## Sus scrofa DYNLT1 (Dynein light chain Tctex-type 1)

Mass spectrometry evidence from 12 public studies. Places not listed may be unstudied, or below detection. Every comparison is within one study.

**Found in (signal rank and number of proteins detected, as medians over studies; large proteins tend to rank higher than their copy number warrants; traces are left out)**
sperm [#300 of 1700 (1 study)]
stomach fundus [#670 of 2400 (1 study)]
sperm [#550 of 1500 (2 studies, 380 to 730)]
jejunum [#1400 of 3500 (1 study)]
duodenum [#1700 of 3500 (1 study)]
left atrium [#2100 of 5200 (1 study)]
pancreatic ductal organoids [#2700 of 8300 (1 study)]
right ventricle [#2200 of 5000 (1 study)]
right atrium [#2300 of 5200 (1 study)]
left ventricle [#2500 of 5000 (1 study)]
liver [#2800 of 5600 (1 study)]
lung lower lobe [#2200 of 3200 (1 study)]
granulosa cells [#2500 of 4300 (1 study)]
lung [#2800 of 4200 (2 studies, 1600 to 3900)]
pancreas [#3300 of 6000 (1 study)]